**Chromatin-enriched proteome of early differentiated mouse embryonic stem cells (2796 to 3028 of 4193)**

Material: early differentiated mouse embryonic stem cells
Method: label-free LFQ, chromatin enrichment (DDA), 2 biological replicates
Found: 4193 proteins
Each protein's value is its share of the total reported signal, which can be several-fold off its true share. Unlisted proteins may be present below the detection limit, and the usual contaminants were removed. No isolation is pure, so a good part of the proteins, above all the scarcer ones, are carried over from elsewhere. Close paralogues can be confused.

Hacd2 (Very-long-chain (3R)-3-hydroxyacyl-CoA dehydratase 2) [Q9D3B1]; 14 ppm, usual location: endoplasmic reticulum
Timm50 (Mitochondrial import inner membrane translocase subunit TIM50) [Q9D880]; 14 ppm, usual location: mitochondrion
Nomo1 (BOS complex subunit NOMO1) [Q6GQT9]; 14 ppm, usual location: endoplasmic reticulum
Glul (Glutamine synthetase) [P15105]; 14 ppm, usual location: cytoplasm and cytosol
Nubp2 (Cytosolic Fe-S cluster assembly factor NUBP2) [Q9R061]; 14 ppm, usual location: nucleus and cytoplasm
Usp8 (Ubiquitin carboxyl-terminal hydrolase 8) [Q80U87]; 14 ppm, usual location: cytoplasm and nucleus
Colgalt1 (Procollagen galactosyltransferase 1) [Q8K297]; 14 ppm, usual location: endoplasmic reticulum
Firrm (FIGNL1-interacting regulator of recombination and mitosis) [Q3TQQ9]; 14 ppm, usual location: chromosome and centromere
Phpt1 (14 kDa phosphohistidine phosphatase) [Q9DAK9]; 14 ppm, detected in 1 of 2, usual location: cytoplasm
Zrsr2 (U2 small nuclear ribonucleoprotein auxiliary factor 35 kDa subunit-related protein 2) [Q62377]; 14 ppm, usual location: nucleus
Rps24 (Small ribosomal subunit protein eS24) [P62849]; 14 ppm, detected in 1 of 2, usual location: cytoplasm and nucleus
Dot1l (Histone-lysine N-methyltransferase, H3 lysine-79 specific) [Q6XZL8]; 14 ppm
Klc2 (Kinesin light chain) [D3YXZ3]; 14 ppm
Arl3 (ADP-ribosylation factor-like protein 3) [Q9WUL7]; 14 ppm, usual location: Golgi and cytoplasm
Ntmt1 (N-terminal Xaa-Pro-Lys N-methyltransferase 1) [Q8R2U4]; 14 ppm, usual location: nucleus
Gne (Bifunctional UDP-N-acetylglucosamine 2-epimerase/N-acetylmannosamine kinase) [Q91WG8]; 14 ppm, usual location: cytoplasm and cytosol
Tcf4 (Transcription factor 4) [Q60722]; 14 ppm, usual location: nucleus
Znf414 (Zinc finger protein 414) [Q9DCK4]; 14 ppm, usual location: nucleus
Lsm14a (Protein LSM14 homolog A) [Q8K2F8]; 14 ppm, usual location: cytoplasm and p-body
Znf263 (Zinc finger protein 263) [Q8CF60]; 14 ppm, usual location: nucleus
Sh3bgrl (Adapter Sh3bgrl) [Q9JJU8]; 14 ppm, usual location: cytoplasm and cytosol
Zfp978 (Zinc finger protein 978) [A2A7I1]; 14 ppm
Ssbp3 (Single-stranded DNA-binding protein 3) [Q9D032]; 14 ppm, usual location: nucleus
Mbip (MAP3K12-binding inhibitory protein 1) [Q99LQ1]; 14 ppm, usual location: nucleus and cytoplasm
Plekha2 (Pleckstrin homology domain-containing family A member 2) [Q9ERS5]; 14 ppm, usual location: cytoplasm and cell membrane
Ric8a (Chaperone Ric-8A) [Q3TIR3]; 14 ppm, usual location: cytoplasm and cell cortex
Ube3c (Ubiquitin-protein ligase E3C) [Q80U95]; 14 ppm
Plekhf1 (Pleckstrin homology domain-containing family F member 1) [Q3TB82]; 14 ppm, usual location: nucleus and cytoplasm
Itih5 (Inter-alpha-trypsin inhibitor heavy chain H5) [Q8BJD1]; 14 ppm, detected in 1 of 2, usual location: secreted
Mettl1 (tRNA (guanine-N(7)-)-methyltransferase) [Q9Z120]; 14 ppm, usual location: nucleus
DSCC1 (Sister chromatid cohesion protein DCC1) [Q14AI0]; 14 ppm, usual location: nucleus
Trmt112 (Multifunctional methyltransferase subunit TRM112-like protein) [Q9DCG9]; 14 ppm, detected in 1 of 2, usual location: nucleus and nucleoplasm
Glipr2 (Golgi-associated plant pathogenesis-related protein 1) [Q9CYL5]; 14 ppm, usual location: Golgi
Rbm4b (RNA-binding protein 4B) [Q8VE92]; 14 ppm, usual location: nucleus and nucleolus
Ercc5 (DNA excision repair protein ERCC-5) [P35689]; 14 ppm, usual location: nucleus and chromosome
Arhgap1 (Rho GTPase-activating protein 1) [Q5FWK3]; 14 ppm, usual location: cytoplasm
Pmf1 (Polyamine-modulated factor 1) [Q9CPV5]; 14 ppm, usual location: nucleus and chromosome
Sap30l (Histone deacetylase complex subunit SAP30L) [Q5SQF8]; 14 ppm, detected in 1 of 2, usual location: nucleus and nucleolus
Ermp1 (Endoplasmic reticulum metallopeptidase 1) [Q3UVK0]; 14 ppm, usual location: endoplasmic reticulum
Tacc3 (Transforming acidic coiled-coil-containing protein 3) [Q9JJ11]; 14 ppm, usual location: cytoplasm and cytoskeleton
Pkp4 (Plakophilin-4) [Q68FH0]; 14 ppm, usual location: cell junction and desmosome
Rnpep (Aminopeptidase B) [Q8VCT3]; 14 ppm, usual location: secreted
Pfn2 (Profilin-2) [Q9JJV2]; 13 ppm, usual location: cytoplasm and cytoskeleton
Vps28 (Vacuolar protein sorting-associated protein 28 homolog) [Q9D1C8]; 13 ppm, detected in 1 of 2, usual location: cell membrane and late endosome membrane
Atp5pd (ATP synthase peripheral stalk subunit d, mitochondrial) [Q9DCX2]; 13 ppm, usual location: mitochondrion
Akt1 (RAC-alpha serine/threonine-protein kinase) [P31750]; 13 ppm, usual location: cytoplasm and nucleus
Kat5 (Histone acetyltransferase KAT5) [Q8CHK4]; 13 ppm, usual location: nucleus and chromosome
Crtap (Cartilage-associated protein) [Q9CYD3]; 13 ppm, usual location: secreted and extracellular space
Samm50 (Sorting and assembly machinery component 50 homolog) [Q8BGH2]; 13 ppm, usual location: mitochondrion and cytoplasm
Sacm1l (Phosphatidylinositol-3-phosphatase SAC1) [Q9EP69]; 13 ppm, usual location: endoplasmic reticulum and Golgi
Ttc33 (Tetratricopeptide repeat protein 33) [Q9D6K7]; 13 ppm
Supt7l (STAGA complex 65 subunit gamma) [Q9CZV5]; 13 ppm, usual location: nucleus
Tinf2 (TERF1-interacting nuclear factor 2) [Q9QXG9]; 13 ppm, usual location: nucleus and chromosome
Nagk (N-acetyl-D-glucosamine kinase) [Q9QZ08]; 13 ppm
Acbd3 (Golgi resident protein GCP60) [Q8BMP6]; 13 ppm, usual location: Golgi and mitochondrion
Mical1 ([F-actin]-monooxygenase MICAL1) [Q8VDP3]; 13 ppm, usual location: cytoplasm and cytoskeleton
Tfrc (Transferrin receptor protein 1) [Q62351]; 13 ppm, usual location: cell membrane and melanosome
Lmo7 (LIM domain only 7) [E9PYF4]; 13 ppm
Wasl (Actin nucleation-promoting factor WASL) [Q91YD9]; 13 ppm, usual location: cytoplasm and cytoskeleton
Itpa (Inosine triphosphate pyrophosphatase) [Q9D892]; 13 ppm, detected in 1 of 2, usual location: cytoplasm
Trim56 (E3 ubiquitin-protein ligase TRIM56) [Q80VI1]; 13 ppm, usual location: cytoplasm
Tsen2 (tRNA-splicing endonuclease subunit Sen2) [Q6P7W5]; 13 ppm, usual location: nucleus and nucleolus
Nufip2 (FMR1-interacting protein NUFIP2) [Q5F2E7]; 13 ppm, detected in 1 of 2, usual location: nucleus and cytoplasm
Eif3j1/Eif3j2 (Eukaryotic translation initiation factor 3 subunit J-A) [Q3UGC7]; 13 ppm, usual location: cytoplasm
Gigyf2 (GRB10-interacting GYF protein 2) [Q6Y7W8]; 13 ppm
Vps25 (Vacuolar protein-sorting-associated protein 25) [Q9CQ80]; 13 ppm, usual location: cytoplasm and endosome membrane
Zfp644 (Zinc finger protein 644) [E9Q624]; 13 ppm
Cip2a (Protein CIP2A) [Q8BWY9]; 13 ppm, usual location: cytoplasm and chromosome
Zfp646 (Zinc finger protein 646) [Q6NV66]; 13 ppm
Klc4 (Kinesin light chain 4) [Q9DBS5]; 13 ppm, usual location: cytoplasm and cytoskeleton
Trmt61a (tRNA (adenine(58)-N(1))-methyltransferase catalytic subunit TRMT61A) [Q80XC2]; 13 ppm, usual location: nucleus
Atn1 (Atrophin-1) [O35126]; 13 ppm, usual location: cytoplasm and perinuclear region
Rfx3 (Transcription factor RFX3) [P48381]; 13 ppm, usual location: nucleus
Znf496 (Zinc finger protein 496) [Q5SXI5]; 13 ppm, usual location: nucleus
Knl1 (Outer kinetochore KNL1 complex subunit KNL1) [Q66JQ7]; 13 ppm, usual location: nucleus and chromosome
Rplp2 (Large ribosomal subunit protein P2) [P99027]; 13 ppm, detected in 1 of 2
Dsn1 (Kinetochore-associated protein DSN1 homolog) [Q9CYC5]; 13 ppm, usual location: nucleus and chromosome
Ist1 (IST1 homolog) [Q9CX00]; 13 ppm, usual location: cytoplasmic vesicle and cytoplasm
Lxn (Latexin) [P70202]; 13 ppm, usual location: cytoplasm
Fam111a (Serine protease FAM111A) [Q9D2L9]; 13 ppm, usual location: nucleus and chromosome
Srgap2 (SLIT-ROBO Rho GTPase-activating protein 2) [Q91Z67]; 13 ppm, usual location: cell membrane and cell projection
Ptpn13 (Tyrosine-protein phosphatase non-receptor type 13) [Q64512]; 13 ppm, usual location: cytoplasm and cytoskeleton
Synj1 (Synaptojanin-1) [Q8CHC4]; 13 ppm, usual location: cytoplasm and perinuclear region
Uap1l1 (UDP-N-acetylhexosamine pyrophosphorylase-like protein 1) [Q3TW96]; 13 ppm
Nutf2 (Nuclear transport factor 2) [P61971]; 13 ppm, usual location: cytoplasm and cytosol
Ykt6 (Synaptobrevin homolog YKT6) [Q9CQW1]; 13 ppm, usual location: cytoplasm and cytosol
Znf618 (Zinc finger protein 618) [Q80YY7]; 13 ppm, usual location: nucleus and chromosome
Sap30 (Histone deacetylase complex subunit SAP30) [O88574]; 13 ppm, detected in 1 of 2, usual location: nucleus
Zhx1 (Zinc fingers and homeoboxes protein 1) [P70121]; 13 ppm, usual location: nucleus
Uck2 (Uridine-cytidine kinase 2) [Q99PM9]; 13 ppm
Zng1 (Zinc-regulated GTPase metalloprotein activator 1) [Q8VEH6]; 13 ppm, usual location: nucleus
Zscan26 (Zinc finger and SCAN domain-containing protein 26) [Q5RJ54]; 13 ppm, usual location: nucleus
Polr2i (DNA-directed RNA polymerase II subunit RPB9) [P60898]; 13 ppm, usual location: nucleus and nucleolus
Dlst (Dihydrolipoyllysine-residue succinyltransferase component of 2-oxoglutarate dehydrogenase complex, mitochondrial) [Q9D2G2]; 13 ppm, usual location: mitochondrion and nucleus
Wars1 (Tryptophan--tRNA ligase, cytoplasmic) [P32921]; 13 ppm, usual location: cytoplasm
Ttc27 (Tetratricopeptide repeat protein 27) [Q8CD92]; 13 ppm
Nr3c1 (Glucocorticoid receptor) [P06537]; 13 ppm, usual location: cytoplasm and nucleus
Zfp7 (Zinc finger protein 7) [Q3TFZ4]; 13 ppm
Rap1gds1 (Rap1 GTPase-GDP dissociation stimulator 1) [E9Q912]; 13 ppm, usual location: cytoplasm and cytosol
Rcn3 (Reticulocalbin-3) [Q8BH97]; 13 ppm, usual location: endoplasmic reticulum
Med8 (Mediator of RNA polymerase II transcription subunit 8) [Q9D7W5]; 13 ppm, usual location: nucleus
Prelp (Prolargin) [Q9JK53]; 13 ppm, usual location: secreted and extracellular space
S100a10 (Protein S100-A10) [P08207]; 13 ppm
Aim2 (Interferon-inducible protein AIM2) [Q91VJ1]; 13 ppm, detected in 1 of 2, usual location: cytoplasm and inflammasome
Ttf2 (Transcription termination factor 2) [Q5NC05]; 13 ppm, usual location: cytoplasm and nucleus
Gid8 (Glucose-induced degradation protein 8 homolog) [Q9D7M1]; 13 ppm, usual location: cytoplasm and nucleus
Meaf6 (Chromatin modification-related protein MEAF6) [Q2VPQ9]; 12 ppm, detected in 1 of 2, usual location: nucleus and nucleolus
Lonp1 (Lon protease homolog, mitochondrial) [Q8CGK3]; 12 ppm, usual location: mitochondrion
Thap4 (Peroxynitrite isomerase THAP4) [Q6P3Z3]; 12 ppm, usual location: cytoplasm and nucleus
Bcl9l (B-cell CLL/lymphoma 9-like protein) [Q67FY2]; 12 ppm, usual location: nucleus
Gnai3 (Guanine nucleotide-binding protein G(i) subunit alpha-3) [Q9DC51]; 12 ppm, usual location: cytoplasm and cell membrane
Rab3gap1 (Rab3 GTPase-activating protein catalytic subunit) [Q80UJ7]; 12 ppm, usual location: cytoplasm and endoplasmic reticulum
Rab18 (Ras-related protein Rab-18) [P35293]; 12 ppm, usual location: endoplasmic reticulum and Golgi
Abcf3 (ATP-binding cassette sub-family F member 3) [Q8K268]; 12 ppm
Rrn3 (RNA polymerase I-specific transcription initiation factor RRN3) [B2RS91]; 12 ppm, usual location: nucleus and nucleolus
Abr (Active breakpoint cluster region-related protein) [Q5SSL4]; 12 ppm, usual location: cell projection and dendritic spine
Surf2 (Surfeit locus protein 2) [P09926]; 12 ppm
Ndufs1 (NADH-ubiquinone oxidoreductase 75 kDa subunit, mitochondrial) [Q91VD9]; 12 ppm, usual location: mitochondrion
Gins3 (DNA replication complex GINS protein PSF3) [Q9CY94]; 12 ppm, usual location: nucleus and chromosome
Gdf3 (Growth/differentiation factor 3) [Q07104]; 12 ppm, usual location: secreted and cytoplasm
Dcun1d1 (DCN1-like protein 1) [Q9QZ73]; 12 ppm, usual location: nucleus and cytoplasm
Tgm2 (Protein-glutamine gamma-glutamyltransferase 2) [P21981]; 12 ppm, usual location: cytoplasm and cytosol
Arfgap2 (ADP-ribosylation factor GTPase-activating protein 2) [Q99K28]; 12 ppm, detected in 1 of 2, usual location: cytoplasm and Golgi
Fam98a (Protein FAM98A) [Q3TJZ6]; 12 ppm
Ap3m1 (AP-3 complex subunit mu-1) [Q9JKC8]; 12 ppm, usual location: Golgi and cytoplasmic vesicle membrane
Ddx11 (ATP-dependent DNA helicase DDX11) [Q6AXC6]; 12 ppm, usual location: nucleus and nucleolus
Plcd1 (1-phosphatidylinositol 4,5-bisphosphate phosphodiesterase delta-1) [Q8R3B1]; 12 ppm
Ppip5k2 (Inositol hexakisphosphate and diphosphoinositol-pentakisphosphate kinase 2) [Q6ZQB6]; 12 ppm, usual location: cytoplasm and cytosol
Ercc6 (DNA excision repair protein ERCC-6) [F8VPZ5]; 12 ppm, usual location: nucleus and chromosome
Rab5c (Ras-related protein Rab-5C) [P35278]; 12 ppm, detected in 1 of 2, usual location: cell membrane and early endosome membrane
Brox (BRO1 domain-containing protein BROX) [Q8K2Q7]; 12 ppm, usual location: nucleus
Bub1b (Mitotic checkpoint serine/threonine-protein kinase BUB1 beta) [Q9Z1S0]; 12 ppm, usual location: cytoplasm and nucleus
Kank1 (KN motif and ankyrin repeat domains 1) [E9Q238]; 12 ppm, usual location: cytoplasm and cell cortex
Brms1 (Breast cancer metastasis-suppressor 1 homolog) [Q99N20]; 12 ppm, usual location: nucleus and cytoplasm
Q5XFZ0 (UPF0711 protein C18orf21 homolog); 12 ppm
Tmx1 (Thioredoxin-related transmembrane protein 1) [Q8VBT0]; 12 ppm, usual location: endoplasmic reticulum and mitochondrion
Helz (Probable helicase with zinc finger domain) [Q6DFV5]; 12 ppm, usual location: nucleus
Sgf29 (SAGA-associated factor 29) [Q9DA08]; 12 ppm, usual location: nucleus
Rbm38/Rbm24 (RNA-binding protein 38) [Q62176]; 12 ppm, usual location: cytoplasm and cytosol
Shroom2 (Protein Shroom2) [A2ALU4]; 12 ppm, usual location: apical cell membrane and cell junction
Znf260 (Zinc finger protein 260) [Q62513]; 12 ppm, usual location: nucleus
E2f4 (Transcription factor E2F4) [Q8R0K9]; 12 ppm, usual location: nucleus
Rnpc3 (RNA-binding region-containing protein 3) [Q3UZ01]; 12 ppm, usual location: nucleus
Odf2 (Outer dense fiber protein 2) [A3KGV1]; 12 ppm, usual location: cytoplasm and cytoskeleton
Dusp3 (Dual specificity protein phosphatase 3) [Q9D7X3]; 12 ppm, detected in 1 of 2, usual location: nucleus and cytoplasm
Ubap2 (Ubiquitin-associated protein 2) [Q91VX2]; 12 ppm, usual location: nucleus and chromosome
Clptm1 (Putative lipid scramblase CLPTM1) [Q8VBZ3]; 12 ppm, usual location: membrane
Rb1 (Retinoblastoma-associated protein) [P13405]; 12 ppm, usual location: nucleus and cytoplasm
Camsap3 (Calmodulin-regulated spectrin-associated protein 3) [Q80VC9]; 12 ppm, usual location: cytoplasm and cytoskeleton
Snx12 (Sorting nexin-12) [O70493]; 12 ppm, usual location: membrane
Eif2b5 (Translation initiation factor eIF2B subunit epsilon) [Q8CHW4]; 12 ppm, usual location: cytoplasm and cytosol
Gja1 (Gap junction alpha-1 protein) [P23242]; 12 ppm, usual location: cell membrane and cell junction
Tpm2 (Tropomyosin beta chain) [P58774]; 12 ppm, usual location: cytoplasm and cytoskeleton
Snx1 (Sorting nexin-1) [Q9WV80]; 12 ppm, usual location: endosome membrane and Golgi
Prdm10 (PR domain zinc finger protein 10) [Q3UTQ7]; 12 ppm, usual location: nucleus
Mllt1 (Btk-PH-domain binding protein) [Q9ERL0]; 12 ppm, detected in 1 of 2
Sf3b4 (Splicing factor 3B subunit 4) [Q8QZY9]; 12 ppm, detected in 1 of 2, usual location: nucleus
Ubp1 (Upstream-binding protein 1) [Q811S7]; 12 ppm, usual location: nucleus
Pot1 (Protection of telomeres protein 1) [Q91WC1]; 12 ppm, usual location: nucleus and chromosome
Gak (Cyclin-G-associated kinase) [Q99KY4]; 12 ppm, usual location: cytoplasm and perinuclear region
Polr2d (DNA-directed RNA polymerase II subunit RPB4) [Q9D7M8]; 12 ppm, usual location: nucleus
Bag5 (BAG family molecular chaperone regulator 5) [Q8CI32]; 12 ppm
Nit2 (Omega-amidase NIT2) [Q9JHW2]; 12 ppm, usual location: cytoplasm
Stag3 (Cohesin subunit SA-3) [O70576]; 12 ppm, usual location: nucleus and chromosome
Unc119b (Protein unc-119 homolog B) [Q8C4B4]; 12 ppm, usual location: cell projection and cilium
F6S6M1; 12 ppm
Ptpn6 (Tyrosine-protein phosphatase non-receptor type 6) [P29351]; 12 ppm, usual location: cytoplasm and nucleus
Nek9 (Serine/threonine-protein kinase Nek9) [Q8K1R7]; 12 ppm, usual location: cytoplasm and nucleus
Fmr1 (Fragile X messenger ribonucleoprotein 1) [P35922]; 12 ppm, usual location: cytoplasm and cytoplasmic ribonucleoprotein granule
Trim25 (E3 ubiquitin/ISG15 ligase TRIM25) [Q61510]; 12 ppm, usual location: cytoplasm and stress granule
Nt5dc1 (5'-nucleotidase domain-containing protein 1) [Q8C5P5]; 12 ppm
Carhsp1 (Calcium-regulated heat stable protein 1) [Q9CR86]; 12 ppm, usual location: cytoplasm and p-body
Prr14 (Proline-rich protein 14) [Q7TPN9]; 12 ppm, usual location: chromosome and nucleus
Tcf7 (Transcription factor 7) [Q00417]; 12 ppm, usual location: nucleus
Nisch (Nischarin) [Q80TM9]; 12 ppm, usual location: cell membrane and cytoplasm
Map3k20 (Mitogen-activated protein kinase kinase kinase 20) [Q9ESL4]; 11 ppm, usual location: cytoplasm and nucleus
Ing1 (Inhibitor of growth protein 1) [Q9QXV3]; 11 ppm, usual location: nucleus
rp9 (Retinitis pigmentosa 9 protein homolog) [P97762]; 11 ppm, usual location: nucleus
Tfdp1 (Transcription factor Dp-1) [Q08639]; 11 ppm, usual location: nucleus and cytoplasm
Ccdc47 (PAT complex subunit CCDC47) [Q9D024]; 11 ppm, usual location: endoplasmic reticulum and rough endoplasmic reticulum membrane
Spindoc (Spindlin interactor and repressor of chromatin-binding protein) [Q05AH6]; 11 ppm, usual location: nucleus and chromosome
Rpap1 (RNA polymerase II-associated protein 1) [Q80TE0]; 11 ppm, usual location: nucleus
Pknox1 (Homeobox protein PKNOX1) [O70477]; 11 ppm, usual location: nucleus
Eif4g3 (Eukaryotic translation initiation factor 4 gamma 3) [Q80XI3]; 11 ppm
Stat1 (Signal transducer and activator of transcription 1) [P42225]; 11 ppm, usual location: cytoplasm and nucleus
Atp6v1g1 (V-type proton ATPase subunit G 1) [Q9CR51]; 11 ppm, usual location: apical cell membrane
Zc3hav1l (Zinc finger CCCH-type antiviral protein 1-like) [Q8BFR1]; 11 ppm
Maoa (Amine oxidase [flavin-containing] A) [Q64133]; 11 ppm, usual location: mitochondrion
Idh3b (Isocitrate dehydrogenase [NAD] subunit, mitochondrial) [Q91VA7]; 11 ppm
Nt5c (5'(3')-deoxyribonucleotidase, cytosolic type) [Q9JM14]; 11 ppm, usual location: cytoplasm
Slc3a2 (Amino acid transporter heavy chain SLC3A2) [P10852]; 11 ppm, usual location: apical cell membrane and cell membrane
Fn3krp (Ketosamine-3-kinase) [Q8K274]; 11 ppm
Trerf1 (Transcriptional-regulating factor 1) [Q8BXJ2]; 11 ppm, usual location: nucleus
Mafg (Transcription factor MafG) [O54790]; 11 ppm, usual location: nucleus
Sugp2 (SURP and G-patch domain-containing protein 2) [Q8CH09]; 11 ppm, usual location: nucleus
Olfml3 (Olfactomedin-like protein 3) [Q8BK62]; 11 ppm, detected in 1 of 2, usual location: secreted
Prrc2b (Proline-rich coiled-coil 2B) [F8WHT3]; 11 ppm
Ythdf3 (YTH domain-containing family protein 3) [Q8BYK6]; 11 ppm, usual location: cytoplasm and cytosol
Hadhb (Trifunctional enzyme subunit beta, mitochondrial) [Q99JY0]; 11 ppm, usual location: mitochondrion and endoplasmic reticulum
Crabp1 (Cellular retinoic acid-binding protein 1) [P62965]; 11 ppm, usual location: cytoplasm
Cdc26 (Anaphase-promoting complex subunit CDC26) [Q99JP4]; 11 ppm, usual location: nucleus
Hs1bp3 (HCLS1-binding protein 3) [Q3TC93]; 11 ppm
Ezh1 (Histone-lysine N-methyltransferase EZH1) [P70351]; 11 ppm, usual location: nucleus
Repin1 (DNA-binding protein REPIN1) [Q5U4E2]; 11 ppm, usual location: nucleus and cytoplasm
Sqstm1 (Sequestosome-1) [Q64337]; 11 ppm, usual location: cytoplasmic vesicle and autophagosome
Igf2 (Insulin-like growth factor 2) [P09535]; 11 ppm, usual location: secreted
Dsp (Desmoplakin) [E9Q557]; 11 ppm, usual location: cell junction and desmosome
Q922M7 (Ashwin); 11 ppm, usual location: nucleus
Spc25 (Kinetochore protein Spc25) [Q3UA16]; 11 ppm, usual location: nucleus and chromosome
Kif3a (Kinesin-like protein KIF3A) [P28741]; 11 ppm, usual location: cytoplasm and cytoskeleton
Lpl (Lipoprotein lipase) [P11152]; 11 ppm, usual location: cell membrane and secreted
Ptrh2 (Peptidyl-tRNA hydrolase 2, mitochondrial) [Q8R2Y8]; 11 ppm, usual location: mitochondrion
Exoc3 (Exocyst complex component 3) [Q6KAR6]; 11 ppm, usual location: cytoplasm and perinuclear region
Drg1 (Developmentally-regulated GTP-binding protein 1) [P32233]; 11 ppm, usual location: nucleus and cytoplasm
Nup42 (Nucleoporin NUP42) [Q8CIC2]; 11 ppm, usual location: nucleus and nuclear pore complex
Usp38 (Ubiquitin carboxyl-terminal hydrolase 38) [Q8BW70]; 11 ppm, usual location: cytoplasm and nucleus
Rpp40 (Ribonuclease P protein subunit p40) [Q8R1F9]; 11 ppm, usual location: nucleus and nucleolus
Trim71 (E3 ubiquitin-protein ligase TRIM71) [Q1PSW8]; 11 ppm, usual location: cytoplasm and p-body
Rbm12b2 (RNA-binding protein 12B-B) [Q66JV4]; 11 ppm
Suv39h2 (Histone-lysine N-methyltransferase SUV39H2) [Q9EQQ0]; 11 ppm, detected in 1 of 2, usual location: nucleus and chromosome
Znf800 (Zinc finger protein 800) [Q0VEE6]; 11 ppm, usual location: nucleus
Cog2 (Conserved oligomeric Golgi complex subunit 2) [Q921L5]; 11 ppm, usual location: Golgi
Prr14l (Proline rich 14-like) [E9Q7C4]; 11 ppm
Rhot1 (Mitochondrial Rho GTPase 1) [Q8BG51]; 11 ppm, usual location: mitochondrion
Dmrt1 (Doublesex- and mab-3-related transcription factor 1) [Q9QZ59]; 11 ppm, detected in 1 of 2, usual location: nucleus
Cryz (Quinone oxidoreductase) [P47199]; 11 ppm, usual location: cytoplasm
Aarsd1 (Alanyl-tRNA editing protein Aarsd1) [Q3THG9]; 11 ppm, usual location: cytoplasm
Specc1 (Cytospin-B) [Q5SXY1]; 11 ppm, usual location: nucleus and membrane
Cnot9 (CCR4-NOT transcription complex subunit 9) [Q9JKY0]; 11 ppm, usual location: nucleus and cytoplasm
Nsdhl (Sterol-4-alpha-carboxylate 3-dehydrogenase, decarboxylating) [Q9R1J0]; 11 ppm, usual location: endoplasmic reticulum and lipid droplet
Dda1 (DET1- and DDB1-associated protein 1) [Q9D9Z5]; 11 ppm
Eef1e1 (Eukaryotic translation elongation factor 1 epsilon-1) [Q9D1M4]; 11 ppm, usual location: cytoplasm and nucleus
Nme7 (Nucleoside diphosphate kinase homolog 7) [Q9QXL8]; 11 ppm, usual location: cytoplasm and cytoskeleton